Title: CG13191, LYR motif-containing protein 2, Drosophila melanogaster [Q6IGM9]

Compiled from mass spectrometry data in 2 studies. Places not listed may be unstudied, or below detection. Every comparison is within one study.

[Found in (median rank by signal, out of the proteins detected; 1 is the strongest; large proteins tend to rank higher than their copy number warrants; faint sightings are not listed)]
* larva: #2600 of 5000 (1 study)
* prepupa: #3400 of 6900 (1 study)

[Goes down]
* indirect flight muscles of adult Drosophila melanogaster; salm knockdown vs wild type: 2× (n=2)